# 3-Hydroxysuberic acid

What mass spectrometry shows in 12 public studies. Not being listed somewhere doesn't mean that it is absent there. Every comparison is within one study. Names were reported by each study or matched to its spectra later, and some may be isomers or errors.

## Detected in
* feces (Homo sapiens): 2 studies
* blood serum (Mus musculus): 2 studies
* edible part (Beta vulgaris): 1 study
* edible part (Capsicum annuum): 1 study
* edible part (Daucus carota): 1 study
* edible part (Fragaria x ananassa): 1 study
* urine (Homo sapiens): 1 study
* edible part (Lactuca sativa): 1 study
* feces (Mus musculus): 1 study
* cecum (Mus musculus with Escherichia coli): 1 study
* cecum (Mus musculus): 1 study
* colon contents (Mus musculus): 1 study
* cecal contents (Mus musculus): 1 study
* edible part (Ocimum basilicum): 1 study
* edible part (Pyrus communis): 1 study
* urine (Rattus norvegicus): 1 study
* edible part (Solanum lycopersicum): 1 study
* edible part (Spinacia oleracea): 1 study
* feces (microbial community with Homo sapiens): 1 study